**Staphylococcus aureus SAOUHSC_01884 (Proline dehydrogenase)**

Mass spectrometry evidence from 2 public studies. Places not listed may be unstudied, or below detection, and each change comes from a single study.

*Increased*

monensin-resistant mutant 1 vs susceptible parent strain [Staphylococcus aureus USA300 JE2 strains grown in Mueller-Hinton broth]: 1.6× (n=2)
monensin-resistant mutant 2 vs susceptible parent strain [Staphylococcus aureus USA300 JE2 strains grown in Mueller-Hinton broth]: 2.1× (n=2)
monensin-resistant mutant 3 vs susceptible parent strain [Staphylococcus aureus USA300 JE2 strains grown in Mueller-Hinton broth]: 2.1× (n=2)
monensin-resistant mutant 4 vs susceptible parent strain [Staphylococcus aureus USA300 JE2 strains grown in Mueller-Hinton broth]: 1.9× (n=2)
3.13 µM I16 vs DMSO, exponential phase [Staphylococcus aureus NCTC 8325 cultures in exponential growth phase]: 1.5× (n=3)